# pcnt (Pericentrin), Danio rerio

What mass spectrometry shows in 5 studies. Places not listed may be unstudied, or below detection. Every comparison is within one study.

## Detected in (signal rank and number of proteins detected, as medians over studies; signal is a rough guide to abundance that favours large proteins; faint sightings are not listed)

- larval trunk [no. 170 of 5700 (1 study)]
- heart [no. 450 of 1200 (1 study)]
- sperm [no. 940 of 4700 (1 study)]
- atrium [no. 1800 of 5300 (1 study)]
- embryo [no. 1900 of 3800 (1 study)]
- ventricle [no. 3300 of 5000 (1 study)]